Tb927.9.10310 mitochondrial carrier protein 11 in Trypanosoma brucei [Tb927.9.10310:mRNA-p1]

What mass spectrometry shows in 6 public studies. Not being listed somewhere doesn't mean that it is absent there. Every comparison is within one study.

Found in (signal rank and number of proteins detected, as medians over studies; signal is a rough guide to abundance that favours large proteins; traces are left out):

cultured cells — no. 220 of 3700 (4 studies, 200 to 250)
bloodstream form — no. 460 of 3900 (1 study)

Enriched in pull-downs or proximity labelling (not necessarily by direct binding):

anti-GFP pull-downs from cryomilled Trypanosoma brucei cells | TbVPS23 pull-down vs untagged control pull-down | 3.4x (n=2)